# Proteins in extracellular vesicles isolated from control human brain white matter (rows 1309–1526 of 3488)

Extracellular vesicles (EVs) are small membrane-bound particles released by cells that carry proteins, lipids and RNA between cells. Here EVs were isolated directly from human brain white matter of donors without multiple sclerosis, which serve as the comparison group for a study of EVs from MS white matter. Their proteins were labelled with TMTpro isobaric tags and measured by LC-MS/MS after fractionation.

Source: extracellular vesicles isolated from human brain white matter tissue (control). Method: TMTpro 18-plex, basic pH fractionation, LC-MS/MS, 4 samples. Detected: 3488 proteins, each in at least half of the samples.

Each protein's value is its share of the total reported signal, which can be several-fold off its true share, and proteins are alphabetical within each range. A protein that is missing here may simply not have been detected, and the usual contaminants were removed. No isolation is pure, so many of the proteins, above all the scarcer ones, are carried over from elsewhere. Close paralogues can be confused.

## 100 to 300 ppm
- AASDHPPT, L-aminoadipate-semialdehyde dehydrogenase-phosphopantetheinyl transferase [Q9NRN7]	usual location: cytoplasm and cytosol
- ABCA8, ABC-type organic anion transporter ABCA8 [O94911]	usual location: cell membrane and basolateral cell membrane
- ABI2, Abl interactor 2 [Q9NYB9]	usual location: cytoplasm and nucleus
- ACE, Angiotensin-converting enzyme [A0A0A0MSN4]
- ACOT1, Acyl-coenzyme A thioesterase 1 [Q86TX2]	usual location: cytoplasm and cytosol
- ACP1, Acid phosphatase [G5E9R5]
- ACSL6, Long-chain-fatty-acid--CoA ligase 6 [A0A499FJL5]
- ACTN2, Alpha-actinin-2 [A0A494C1A0]
- ADO, 2-aminoethanethiol dioxygenase [Q96SZ5]
- ADSS2, Adenylosuccinate synthetase isozyme 2 [P30520]	usual location: cytoplasm and mitochondrion
- AIFM1, Apoptosis-inducing factor 1, mitochondrial [O95831]	usual location: mitochondrion and cytoplasm
- AKAP7, A-kinase anchor protein 7 isoforms alpha and beta [O43687]	usual location: lateral cell membrane and apical cell membrane
- AKR1C1, Aldo-keto reductase family 1 member C1 [Q04828]	usual location: cytoplasm and cytosol
- ALDH16A1, Aldehyde dehydrogenase family 16 member A1 [Q8IZ83]
- ANP32A, Acidic leucine-rich nuclear phosphoprotein 32 family member A [P39687]	usual location: nucleus and cytoplasm
- APEX1, DNA repair nuclease/redox regulator APEX1 [P27695]	usual location: nucleus and nucleolus
- APRT, Adenine phosphoribosyltransferase [P07741]	usual location: cytoplasm
- ASMTL, Probable bifunctional dTTP/UTP pyrophosphatase/methyltransferase protein [O95671]
- ATP5F1D, ATP synthase F(1) complex subunit delta, mitochondrial [P30049]	usual location: mitochondrion
- ATP5F1EP2, ATP synthase subunit epsilon-like protein, mitochondrial [Q5VTU8]	usual location: mitochondrion
- ATRN, Attractin [O75882]	usual location: cell membrane and secreted
- B4E1Z4, C3/C5 convertase
- BCAM, Basal cell adhesion molecule [A0A087WXM8]
- BST1, ADP-ribosyl cyclase/cyclic ADP-ribose hydrolase 2 [Q10588]	usual location: cell membrane
- CA14, Carbonic anhydrase 14 [Q9ULX7]	usual location: membrane
- CALD1, Caldesmon [E9PGZ1]
- CAMK2D, Calcium/calmodulin-dependent protein kinase type II subunit delta [Q13557]	usual location: cell membrane and sarcolemma
- CMPK1, UMP-CMP kinase [P30085]	usual location: nucleus and cytoplasm
- COPS6, COP9 signalosome complex subunit 6 [E7EM64]
- CORO2B, Coronin-2B [Q9UQ03]	usual location: cytoplasm and cytoskeleton
- CPE, Carboxypeptidase E [P16870]	usual location: cytoplasmic vesicle and secretory vesicle
- CPT2, Carnitine O-palmitoyltransferase 2, mitochondrial [P23786]	usual location: mitochondrion
- CRABP1, Cellular retinoic acid-binding protein 1 [P29762]	usual location: cytoplasm
- CSNK2B, Casein kinase II subunit beta [P67870]	usual location: nucleus
- CYB5B, Cytochrome b5 type B [D6RFH4]
- CYFIP1, Cytoplasmic FMR1-interacting protein 1 [Q7L576]	usual location: cytoplasm and perinuclear region
- DCTN3, Dynactin subunit 3 [X6RCK5]
- DGLUCY, D-glutamate cyclase, mitochondrial [Q7Z3D6]	usual location: mitochondrion
- DIP2C, Disco-interacting protein 2 homolog C [A0A0U1RQW6]
- DNAJB2, DnaJ homolog subfamily B member 2 [C9JRD2]
- EHD2, EH domain-containing protein 2 [Q9NZN4]	usual location: cell membrane and membrane
- EIF2S1, Eukaryotic translation initiation factor 2 subunit 1 [P05198]	usual location: cytoplasm and stress granule
- EIF3C, Eukaryotic translation initiation factor 3 subunit C [Q99613]	usual location: cytoplasm
- EIF4B, Eukaryotic translation initiation factor 4B [E7EX17]
- ENSA, Alpha-endosulfine [A6NMQ3]
- ENTPD2, Ectonucleoside triphosphate diphosphohydrolase 2 [Q9Y5L3]	usual location: cell membrane and endoplasmic reticulum
- EPDR1, Mammalian ependymin-related protein 1 [Q9UM22]	usual location: lysosome and secreted
- EPM2A, Laforin [O95278]	usual location: cytoplasm and endoplasmic reticulum
- ERAP1, Endoplasmic reticulum aminopeptidase 1 [Q9NZ08]	usual location: endoplasmic reticulum
- F11R, Junctional adhesion molecule A [Q9Y624]	usual location: cell junction and tight junction
- F3, Tissue factor [P13726]	usual location: membrane and secreted
- FARP1, FERM, ARHGEF and pleckstrin domain-containing protein 1 [C9JME2]
- FBXL20, F-box/LRR-repeat protein 20 [Q96IG2]	usual location: cytoplasm
- FCGR1A, High affinity immunoglobulin gamma Fc receptor I [P12314]	usual location: cell membrane
- FOLH1, Glutamate carboxypeptidase 2 [Q04609]	usual location: cell membrane and cytoplasm
- FTO, Alpha-ketoglutarate-dependent dioxygenase FTO [A0A1B0GVH5]
- FXYD1, Phospholemman [O00168]	usual location: cell membrane and sarcolemma
- GABBR2, Gamma-aminobutyric acid type B receptor subunit 2 [O75899]	usual location: cell membrane and postsynaptic cell membrane
- GALK1, Galactokinase [P51570]
- GATM, Glycine amidinotransferase [A0A6Q8PHC6]
- GCDH, Glutaryl-CoA dehydrogenase, mitochondrial [Q92947]	usual location: mitochondrion
- GMPS, GMP synthase [glutamine-hydrolyzing] [P49915]	usual location: cytoplasm and cytosol
- GNB3, Guanine nucleotide-binding protein G(I)/G(S)/G(T) subunit beta-3 [E9PCP0]
- GNG13, Guanine nucleotide-binding protein G(I)/G(S)/G(O) subunit gamma-13 [Q9P2W3]	usual location: cell membrane
- GOLGA3, Golgin subfamily A member 3 [Q08378]	usual location: cytoplasm and Golgi
- GOLGA7, Golgin subfamily A member 7 [Q7Z5G4]	usual location: Golgi
- GPRC5B, G-protein coupled receptor family C group 5 member B [Q9NZH0]	usual location: cell membrane and cytoplasmic vesicle membrane
- GPT, Alanine aminotransferase 1 [P24298]	usual location: cytoplasm
- GSTT2B, Glutathione S-transferase theta-2B [P0CG30]	usual location: cytoplasm and cytosol
- H2BC20P, Putative histone H2B type 2-C [Q6DN03]	usual location: nucleus and chromosome
- HACD3, Very-long-chain (3R)-3-hydroxyacyl-CoA dehydratase 3 [Q9P035]	usual location: endoplasmic reticulum
- HAPLN4, Hyaluronan and proteoglycan link protein 4 [Q86UW8]	usual location: secreted and extracellular space
- HEXB, Beta-hexosaminidase subunit beta [P07686]	usual location: lysosome and cytoplasmic vesicle
- HINT2, Adenosine 5'-monophosphoramidase HINT2 [Q9BX68]	usual location: mitochondrion
- HYI, Putative hydroxypyruvate isomerase [Q5T013]
- IGF2R, Cation-independent mannose-6-phosphate receptor [P11717]	usual location: Golgi and endosome membrane
- IGLON5, IgLON family member 5 [A6NGN9]	usual location: secreted
- IMMT, MICOS complex subunit MIC60 [H7C463]
- IPO7, Importin-7 [O95373]	usual location: cytoplasm and nucleus
- LAMA2, Laminin subunit alpha-2 [A0A087WX80]
- LSS, Lanosterol synthase [P48449]	usual location: endoplasmic reticulum
- LYZ, Lysozyme C [P61626]	usual location: secreted
- MAP1LC3B, Microtubule-associated protein 1 light chain 3 beta [Q9GZQ8]	usual location: cytoplasmic vesicle and autophagosome membrane
- MAPRE2, Microtubule-associated protein RP/EB family member 2 [Q15555]	usual location: cytoplasm and cytoskeleton
- ME3, Malic enzyme [E9PMB9]
- MOBP, Myelin-associated oligodendrocyte basic protein [Q13875]	usual location: cytoplasm and perinuclear region
- MON2, Protein MON2 homolog [A0A286YFF8]
- MTPN, Myotrophin [P58546]	usual location: cytoplasm and nucleus
- MVD, Diphosphomevalonate decarboxylase [P53602]	usual location: cytoplasm
- MYH14, Myosin-14 [Q7Z406]
- NAA15, N-alpha-acetyltransferase 15, NatA auxiliary subunit [Q9BXJ9]	usual location: cytoplasm and nucleus
- NAGK, N-acetyl-D-glucosamine kinase [Q9UJ70]
- NDRG3, N-myc downstream-regulated gene 3 protein [Q5TH30]
- NDUFA9, NADH dehydrogenase [ubiquinone] 1 alpha subcomplex subunit 9, mitochondrial [Q16795]	usual location: mitochondrion
- NDUFS6, NADH dehydrogenase [ubiquinone] iron-sulfur protein 6, mitochondrial [O75380]	usual location: mitochondrion
- NECTIN1, Nectin-1 [Q15223]	usual location: cell membrane and cell junction
- NPEPL1, Probable aminopeptidase NPEPL1 [Q8NDH3]
- NPLOC4, Nuclear protein localization protein 4 homolog [Q8TAT6]	usual location: cytoplasm and cytosol
- NPTX1, Neuronal pentraxin-1 [Q15818]	usual location: secreted and cytoplasmic vesicle
- NRN1, Neuritin [A0A087WWT2]
- NRXN1, Neurexin-1-beta [A0A1D5RMU6]
- NSFL1C, NSFL1 cofactor p47 [Q9UNZ2]	usual location: nucleus and Golgi
- NT5DC3, 5'-nucleotidase domain-containing protein 3 [Q86UY8]
- NUCB1, Nucleobindin-1 [Q02818]	usual location: Golgi and cytoplasm
- OSBP, Oxysterol-binding protein 1 [P22059]	usual location: cytoplasm and cytosol
- PACSIN3, Protein kinase C and casein kinase substrate in neurons protein 3 [A0A0C4DGG1]
- PDHX, Pyruvate dehydrogenase protein X component, mitochondrial [O00330]	usual location: mitochondrion
- PI4K2A, Phosphatidylinositol 4-kinase type 2-alpha [Q9BTU6]	usual location: Golgi and membrane raft
- PIP5KL1, Phosphatidylinositol 4-phosphate 5-kinase-like protein 1 [Q5T9C9]	usual location: cytoplasm and membrane
- PLD1, Phospholipase D1 [Q13393]	usual location: cytoplasm and perinuclear region
- PLXNA2, Plexin-A2 [O75051]	usual location: cell membrane
- PRXL2B, Prostamide/prostaglandin F synthase [A0A2P0CTB1]
- PSMA2, Proteasome subunit alpha type-2 [P25787]	usual location: cytoplasm and nucleus
- PSMC5, 26S proteasome regulatory subunit 8 [P62195]	usual location: cytoplasm and nucleus
- PSMD11, 26S proteasome non-ATPase regulatory subunit 11 [O00231]	usual location: nucleus and cytoplasm
- PSMD8, 26S proteasome non-ATPase regulatory subunit 8 [P48556]
- RAB4B, Ras-related protein Rab-4B [P61018]	usual location: cell membrane and early endosome membrane
- RAC3, Ras-related C3 botulinum toxin substrate 3 [P60763]	usual location: cytoplasm and endomembrane system
- RPL13A, Large ribosomal subunit protein uL13 [P40429]	usual location: cytoplasm
- RPL30, 60S ribosomal protein L30 [E5RI99]
- RPL36, Large ribosomal subunit protein eL36 [Q9Y3U8]	usual location: cytoplasm and cytosol
- RPL8, Large ribosomal subunit protein uL2 [P62917]	usual location: cytoplasm
- RPS16, 40S ribosomal protein S16 [M0R210]
- RPS8, Small ribosomal subunit protein eS8 [P62241]	usual location: cytoplasm and membrane
- RPS9, Small ribosomal subunit protein uS4 [P46781]	usual location: cytoplasm and nucleus
- RTN4RL2, Reticulon-4 receptor-like 2 [Q86UN3]	usual location: cell membrane and membrane raft
- RTRAF, RNA transcription, translation and transport factor protein [Q9Y224]	usual location: nucleus and cytoplasm
- RUNDC3A, RUN domain-containing protein 3A [Q59EK9]
- SEC23A, Protein transport protein SEC23 [F5H365]
- SERPINF1, Pigment epithelium-derived factor [P36955]	usual location: secreted and melanosome
- SERPING1, Plasma protease C1 inhibitor [A0A7I2V2D2]
- SFPQ, Splicing factor, proline- and glutamine-rich [P23246]	usual location: nucleus and cytoplasm
- SH3BGRL2, SH3 domain-binding glutamic acid-rich-like protein 2 [Q9UJC5]	usual location: nucleus
- SLC12A2, Solute carrier family 12 member 2 [P55011]	usual location: basolateral cell membrane
- SLC16A1, Monocarboxylate transporter 1 [P53985]	usual location: cell membrane and basolateral cell membrane
- SLC22A23, Solute carrier family 22 member 23 [A1A5C7]	usual location: membrane
- SLC30A3, Probable proton-coupled zinc antiporter SLC30A3 [Q99726]	usual location: cytoplasmic vesicle and secretory vesicle
- SLC32A1, Vesicular inhibitory amino acid transporter [Q9H598]	usual location: cytoplasmic vesicle membrane and presynapse
- SLK, STE20-like serine/threonine-protein kinase [Q9H2G2]	usual location: cytoplasm
- SMAP1, Stromal membrane-associated protein 1 [Q8IYB5]	usual location: cell membrane
- SPTB, Spectrin beta chain, erythrocytic [P11277]	usual location: cytoplasm and cytoskeleton
- SRP9, Signal recognition particle 9 kDa protein [P49458]	usual location: cytoplasm
- STAM, Signal transducing adapter molecule 1 [Q92783]	usual location: cytoplasm and early endosome membrane
- SVIP, Small VCP/p97-interacting protein [Q8NHG7]	usual location: membrane and smooth endoplasmic reticulum membrane
- SYNPR, Synaptoporin [B3KVD8]
- THOP1, Thimet oligopeptidase [P52888]	usual location: cytoplasm
- TIMM8A, Mitochondrial import inner membrane translocase subunit Tim8 A [O60220]	usual location: mitochondrion
- TPD52L2, Tumor protein D54 [O43399]
- TUFM, Elongation factor Tu, mitochondrial [P49411]	usual location: mitochondrion
- UBE2Z, Ubiquitin-conjugating enzyme E2 Z [Q9H832]	usual location: cytoplasm and nucleus
- UQCRFS1, Cytochrome b-c1 complex subunit Rieske, mitochondrial [P47985]	usual location: mitochondrion
- USO1, General vesicular transport factor p115 [O60763]	usual location: cytoplasm and cytosol
- USP7, Ubiquitin carboxyl-terminal hydrolase 7 [Q93009]	usual location: nucleus and cytoplasm
- UTRN, Utrophin [P46939]	usual location: postsynaptic cell membrane and cytoplasm
- VAPB, Vesicle-associated membrane protein-associated protein B/C [O95292]	usual location: endoplasmic reticulum
- VGF, Neurosecretory protein VGF [O15240]	usual location: secreted and cytoplasmic vesicle
- VPS13C, Intermembrane lipid transfer protein VPS13C [Q709C8]	usual location: mitochondrion and lipid droplet
- VWA5A, von Willebrand factor A domain-containing protein 5A [O00534]
- WASF2, Actin-binding protein WASF2 [Q9Y6W5]	usual location: cytoplasm and cytoskeleton
- WASHC5, WASH complex subunit 5 [E7EQI7]
- WASL, Actin nucleation-promoting factor WASL [O00401]	usual location: cytoplasm and cytoskeleton
- WDR44, WD repeat-containing protein 44 [Q5JSH3]	usual location: cytoplasm and cytosol

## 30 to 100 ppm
- AP1G1, AP-1 complex subunit gamma-1 [O43747]	usual location: Golgi and cytoplasmic vesicle
- ARPC5, Actin-related protein 2/3 complex subunit 5 [O15511]	usual location: cytoplasm and cytoskeleton
- ATP2C1, Calcium-transporting ATPase type 2C member 1 [P98194]	usual location: Golgi
- ATP5ME, ATP synthase F(0) complex subunit e, mitochondrial [P56385]	usual location: mitochondrion
- BGN, Biglycan [P21810]	usual location: secreted and extracellular space
- CAMKV, CaM kinase-like vesicle-associated protein [E7ETR1]
- CBSL, Cystathionine beta-synthase-like protein [P0DN79]
- CHM, Rab proteins geranylgeranyltransferase component A 1 [P24386]	usual location: cytoplasm and cytosol
- CHMP2A, Charged multivesicular body protein 2a [O43633]	usual location: late endosome membrane and nucleus
- CIB1, Calcium and integrin-binding protein 1 [Q99828]	usual location: membrane and cell membrane
- CNTN5, Contactin-5 [O94779]	usual location: cell membrane
- CSDE1, Cold shock domain-containing protein E1 [O75534]	usual location: cytoplasm and stress granule
- CTNND1, Catenin delta-1 [C9JZR2]
- DERA, Deoxyribose-phosphate aldolase [Q9Y315]	usual location: cytoplasm and cytoplasmic granule
- DNPH1, 5-hydroxymethyl-dUMP N-hydrolase [O43598]	usual location: cytoplasm and nucleus
- EHD4, EH domain-containing protein 4 [Q9H223]	usual location: early endosome membrane and recycling endosome membrane
- ELMO1, Engulfment and cell motility protein 1 [Q92556]	usual location: cytoplasm and cell membrane
- F13A1, Coagulation factor XIII A chain [P00488]	usual location: cytoplasm and secreted
- FARSA, Phenylalanine--tRNA ligase [K7ER00]
- GAA, Lysosomal alpha-glucosidase [P10253]	usual location: lysosome
- GCSH, Glycine cleavage system H protein, mitochondrial [A0A1W2PQV2]
- GLRX, Glutaredoxin-1 [P35754]	usual location: cytoplasm
- GM2A, Ganglioside GM2 activator [P17900]	usual location: lysosome
- GPS1, COP9 signalosome complex subunit 1 [Q13098]	usual location: cytoplasm and nucleus
- GRIA2, Glutamate receptor 2 [P42262]	usual location: cell membrane and postsynaptic cell membrane
- HNRNPH2, Heterogeneous nuclear ribonucleoprotein H2 [P55795]	usual location: nucleus and nucleoplasm
- HNRNPL, Heterogeneous nuclear ribonucleoprotein L [A0A3B3ITJ4]
- INF2, Inverted formin-2 [A0A6Q8PGN3]
- KRAS, GTPase KRas [P01116]	usual location: cell membrane and endomembrane system
- MTOR, Serine/threonine-protein kinase mTOR [P42345]	usual location: lysosome and endoplasmic reticulum
- NDUFV2, NADH dehydrogenase [ubiquinone] flavoprotein 2, mitochondrial [E7EPT4]
- NEDD4L, E3 ubiquitin-protein ligase [A0A6Q8PFI7]
- NMT1, Glycylpeptide N-tetradecanoyltransferase 1 [A0A7I2V539]
- NT5C, 5'(3')-deoxyribonucleotidase, cytosolic type [Q8TCD5]	usual location: cytoplasm
- P2RY12, P2Y purinoceptor 12 [Q9H244]	usual location: cell membrane
- PAK2, Serine/threonine-protein kinase PAK 2 [Q13177]	usual location: cytoplasm and nucleus
- PCBP2, Poly(rC)-binding protein 2 [Q15366]	usual location: nucleus and cytoplasm
- PGP, Glycerol-3-phosphate phosphatase [A6NDG6]
- PICALM, Phosphatidylinositol-binding clathrin assembly protein [Q13492]	usual location: cell membrane and membrane
- PIP4K2B, Phosphatidylinositol 5-phosphate 4-kinase type-2 beta [P78356]	usual location: endoplasmic reticulum and cell membrane
- PLCL1, Inactive phospholipase C-like protein 1 [Q15111]	usual location: cytoplasm
- PSD3, PH and SEC7 domain-containing protein 3 [B4DKF8]
- PSMB9, Proteasome subunit beta [A2ACR1]
- RABL6, Rab-like protein 6 [Q3YEC7]	usual location: cytoplasm and nucleus
- RANBP1, Ran-specific GTPase-activating protein [P43487]
- RPLP2, Large ribosomal subunit protein P2 [P05387]
- RRBP1, Ribosome-binding protein 1 [Q9P2E9]	usual location: endoplasmic reticulum
- SERPINB1, Leukocyte elastase inhibitor [P30740]	usual location: secreted and cytoplasm
- SH3BGRL3, SH3 domain-binding glutamic acid-rich-like protein 3 [Q5T123]
- SPR, Sepiapterin reductase [P35270]	usual location: cytoplasm
- STXBP5, Syntaxin-binding protein 5 [Q5T5C0]	usual location: cytoplasm and cell membrane
- TCEAL5, Transcription elongation factor A protein-like 5 [Q5H9L2]	usual location: nucleus
- UBE2L3, Ubiquitin-conjugating enzyme E2 L3 [P68036]	usual location: nucleus and cytoplasm
- VWA7, VWA7 [A0A140T9S5]
- WDR11, WD repeat-containing protein 11 [Q9BZH6]	usual location: cytoplasm and cytoskeleton
- WDR91, WD repeat-containing protein 91 [A4D1P6]	usual location: early endosome membrane and late endosome membrane